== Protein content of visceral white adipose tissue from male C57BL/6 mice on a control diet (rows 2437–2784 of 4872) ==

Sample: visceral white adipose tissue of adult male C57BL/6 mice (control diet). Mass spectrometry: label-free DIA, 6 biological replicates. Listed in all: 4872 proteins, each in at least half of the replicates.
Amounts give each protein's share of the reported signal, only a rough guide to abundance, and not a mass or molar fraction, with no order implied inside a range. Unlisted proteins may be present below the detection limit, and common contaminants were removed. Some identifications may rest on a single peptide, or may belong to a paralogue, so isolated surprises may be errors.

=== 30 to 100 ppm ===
- Aak1
- Abcb1b/Abcb1a
- Actl6a
- Ado
- Afm
- Aimp1
- Akr1b8
- Anapc4
- Ank2
- Appl2
- Arhgap17
- Aspa
- Ate1
- Atp13a1
- Atp6v1e1
- Basp1
- Bnip1
- Caprin1
- Ccdc47
- Ccdc9b
- Cdc23
- Cenpv
- Chmp2a
- Cnot1
- Colec12
- Cpn1
- Cpsf3
- Creld1
- Csnk2a1
- Cstf2t
- Cth
- Ctsa
- Cul1
- Cuzd1
- Cyb5r1
- Cybc1
- Deptor
- Dnajb1
- Dtymk
- Eftud2
- Eif3h
- Exoc4
- F3
- Fcgrt
- Gcat
- Gclm
- Gde1
- Gfod1
- Git2
- Gnb4
- Gnl1
- Golga2
- Gsdmd
- Hemk2
- Hfe
- Hikeshi
- Hps1
- Igbp1
- Ipo4
- Isca2
- Kank3
- Kifbp
- Lgals7
- Lsm6
- Lss
- Ltbp4
- Mbnl2
- Mest
- Mettl26
- Mink1
- Msln
- Mvk
- Naa15
- Naa35
- Naaa
- Nisch
- Nme3
- Nr2f2/Nr2f1
- Osbpl9
- Osgep
- P3h1
- Paip1
- Pals2
- Pank3
- Parp9
- Pcyt1a
- Pcyt2
- Pex11g
- Pik3r4
- Pir
- Plaat3
- Pld4
- Pmvk
- Podxl
- Polr2c
- Ppp2r2d
- Psmb9
- Pter
- Rab14
- Ralb
- Ric8a
- Rpl36
- Rufy1
- Sdhd
- Septin8
- Serpina6
- Slc29a1
- Snrpa1
- Snrpg
- Stat6
- Strap
- Stub1
- Stx17
- Stx4
- Tgfbi
- Tktl2
- Tmsb4x
- Trim3
- Tsfm
- Ubac1
- Ubap2l
- Ufl1
- Uqcrh
- Vps25
- Washc5

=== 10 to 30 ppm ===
- Abca1
- Ablim3
- Acin1
- Actr10
- Adcy5
- Adgrf5
- Aimp2
- Akt1s1
- Alg2
- Amacr
- Amdhd2
- Anapc1
- Ankrd27
- Ap3s1
- Api5
- Arfgap2
- Arrb2
- Arsb
- Arxes1/Arxes2
- As3mt
- Bcl10
- Bfar
- Bnip3
- Brk1
- Bzw2
- C1s2
- Cand2
- Casp3
- Cc2d1b
- Ccar2
- Cd209d
- Cd2ap
- Cd81
- Cdc42bpb
- Cdh5
- Ces3a
- Chchd6
- Cnnm2
- Cox7a2
- Crtap
- Cryzl1
- Cstf2
- Cyp20a1
- Dbn1
- Dctn4
- Dctn5
- Dcxr
- Ddx17
- Ddx19a
- Ddx21
- Ddx42
- Dennd10
- Dnajc11
- Dnlz
- Dock1
- Dock9
- Dysf
- Edc4
- Eef2k
- Efhd2
- Efr3a
- Egln1
- Eif2b4
- Eif3m
- Elmo2
- Emc10
- Engase
- Epn1
- Ethe1
- Exoc3
- F13b
- Fam120c
- Fam177a1
- Fbl
- Fcsk
- Fmr1
- Fyco1
- Gaa
- Galns
- Get4
- Gfer
- Gmps
- Gng2
- Grk2
- H2-Aa
- Hcfc1
- Heph
- Hmox2
- Hook2
- Hspa14
- Hycc1
- Ifi204
- Iigp1
- Il6st
- Irgm1
- Jpt2
- Klc1
- Klc2
- Letm1
- Lgals9
- Lonp2
- Lsp1
- Macrod1
- Metap2
- Mfn2
- Mmaa
- Mob1a
- Mon2
- Mpc1
- Mpp7
- Mprip
- Mrpl4
- Ms4a4d
- Msrb2
- Mtif2
- Mtr
- Mtus1
- Mustn1
- Myo1b
- Myo6
- Nefm
- Nfib
- Nhlrc2
- Nipsnap3b
- Nlrx1
- Nos3
- Npl
- Nrip2
- Nucb2
- Nudc
- Numa1
- Osbpl1a
- Oxsm
- P01723 – Ig lambda-1 chain V region
- Pcna
- Pctp
- Pfas
- Pik3r1
- Ppa2
- Ppl
- Ppme1
- Prpsap1
- Psmg1
- Ptbp3
- Ptp4a2
- Ptpmt1
- Ptpn23
- Ptpn9
- Pttg1ip
- Puf60
- Qki
- Rab11fip5
- Rab22a
- Rab34
- Rab8a
- Rab8b
- Rae1
- Ranbp1
- Rbpms2
- Rcn3
- Rnf123
- Rnf126
- Rock1
- Rpl23a
- Rps17
- Saraf
- Scarb2
- Sec16a
- Sec63
- Selenot
- Sephs1
- Serpina3c
- Sf3a1
- Sf3b1
- Sh3bgrl2
- Shmt1
- Siglec1
- Skic8
- Slc1a3
- Slc25a12
- Slc7a5
- Smcr8
- Smoc1
- Smpd1
- Snrnp200
- Spg21
- Ssbp1
- Ssrp1
- Svs6
- Tcerg1
- Tenm4
- Thada
- Timm44
- Tmed3
- Tmem120b
- Tmem65
- Tmod3
- Top2b
- Tp53bp1
- Tpd52
- Tpr
- Trappc5
- Trappc9
- Trip10
- Tsg101
- Ttc7b
- Twf2
- U2surp
- Uba3
- Ube2g1
- Ubl4a
- Uchl1
- Uck1
- Use1
- Usp8
- Vac14
- Vamp8
- Vps16
- Vps26c
- Vps51
- Wdr77
- Xpnpep3
- Xpo4